mlaC, Intermembrane phospholipid transport system binding protein MlaC in Escherichia coli

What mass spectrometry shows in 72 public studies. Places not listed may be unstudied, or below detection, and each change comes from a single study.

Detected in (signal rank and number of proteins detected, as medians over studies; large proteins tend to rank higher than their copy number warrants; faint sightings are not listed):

cultured cells (Escherichia coli with Escherichia phage hildybeyeler); rank 330 of 2400 (1 study)
cultured cells (Escherichia coli with Escherichia virus T7); rank 430 of 2700 (1 study)
biofilm; rank 440 of 2100 (2 studies, 400 to 470)
cultured cells; rank 400 of 1700 (61 studies, middle half 290 to 550)
cultured cells (Escherichia coli with Piromyces finnis); rank 580 of 1600 (1 study)
adhered cells; rank 480 of 1000 (1 study)
SNU-C5 cells (Homo sapiens with Escherichia coli); rank 5200 of 9100 (1 study)

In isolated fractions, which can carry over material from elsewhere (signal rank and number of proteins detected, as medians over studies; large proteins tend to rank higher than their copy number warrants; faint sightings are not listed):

cultured cells, extracellular vesicles; rank 130 of 660 (2 studies, 40 to 220)
cultured cells, 20S particles; rank 200 of 1100 (1 study)
cultured cells, insoluble fraction; rank 330 of 2100 (1 study)
cultured cells, protein aggregates; rank 560 of 2400 (1 study)
cultured cells, soluble fraction; rank 570 of 2100 (1 study)

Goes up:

Escherichia coli K-12 MG1655 cells | L31 deletion vs wild type | 1.6x (n=3)
Escherichia coli K-12 cells | editing-deficient IleRS vs wild-type IleRS, both with clpB deletion and valine added | 1.7x (n=4)
Escherichia coli K-12 cells | valine added vs no addition, editing-deficient IleRS with clpB deletion | 1.7x (n=4)
Escherichia coli K-12 cells | valine added vs no addition, editing-deficient IleRS | 1.7x (n=4)
Escherichia coli K-12 cells | norvaline added vs no addition, editing-deficient IleRS | 1.6x (n=4)
Escherichia coli K-12 MG1655 cells grown in MOPS glucose minimal medium | fur ryhB double deletion vs wild type, anaerobic growth | 17x (n=3)
Escherichia coli K-12 MG1655 cells grown in MOPS glucose minimal medium | fur deletion vs wild type, aerobic growth | 4.6x (n=3)
Escherichia coli ATCC 25922 grown to early stationary phase in Mueller-Hinton broth | nitroxoline-resistant mutant M1 vs wild type | 1.8x (n=4)
Escherichia coli ATCC 25922 grown to early stationary phase in Mueller-Hinton broth | nitroxoline-resistant mutant M7 vs wild type | 1.7x (n=4)
Escherichia coli ATCC 25922 grown to early stationary phase in Mueller-Hinton broth | nitroxoline-resistant mutant M10 vs wild type | 3.3x (n=4)
soluble fraction of E. coli delta metC cells grown in minimal medium to stationary phase | Resc4 expression vs natural metC expression | 1.5x (n=3)
human SNU-C5 colorectal cancer cells | EPEC-0 infection (2 h) vs uninfected | 7.8x (n=2)
human SNU-C5 colorectal cancer cells | EPEC-1 infection (2 h) vs uninfected | 40x (n=2)
human SNU-C5 colorectal cancer cells | EPEC-2 infection (2 h) vs uninfected | 32x (n=2)
human SNU-C5 colorectal cancer cells | EPEC-1 TirAA infection (2 h) vs uninfected | 47x (n=2)

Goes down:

Escherichia coli W3110 Δrha cells carrying a rhamnose-inducible expression vector, grown in LB | periplasmic hGH production (DsbA signal peptide) vs empty vector | 1.7x (n=3)
Escherichia coli W3110 Δrha cells carrying a rhamnose-inducible expression vector, grown in LB | periplasmic hGH production (Hbp signal peptide) vs empty vector | 1.6x (n=3)
Escherichia coli W3110 Δrha cells carrying a rhamnose-inducible expression vector, grown in LB | periplasmic hGH production (OmpA signal peptide) vs empty vector | 2.7x (n=3)
uropathogenic Escherichia coli CFT073 cells grown in MOPS glucose minimal medium | aerobic vs anaerobic growth, wild type | 6.5x (n=3)
OOPS interphase (protein-RNA adducts) from UV-cross-linked Escherichia coli K-12 DH5α cells grown in M9LB medium | early stationary phase vs exponential phase | 1.3x (n=3)
Escherichia coli K-12 MG1655 cells grown in Gutnick minimal medium and nitrogen-starved for 24 h | hfq deletion vs wild type | 1.5x (n=3)
Escherichia coli K-12 MG1655 cultures | 5x rnpA49 amplification vs rnpA49 parent, both at 40 C | 1.5x (n=2)
engineered formatotrophic Escherichia coli K4 strains carrying the mevalonate pathway plasmid | evolved K4Me2 vs K4e parental strain, during mevalonate production | 1.6x (n=4)
engineered fermentation-deficient Escherichia coli CM15 strain expressing the rBOX fatty-alcohol pathway, grown on glucose in M9 medium | evolved clones after 18 rounds of adaptive evolution vs starting unevolved strain | 4.7x (n=3)

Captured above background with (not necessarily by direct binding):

probe-labelled proteins enriched from live Escherichia coli K12 ΔpdxJ cells | PL8 probe enrichment vs DMSO | 2.4x (n=3)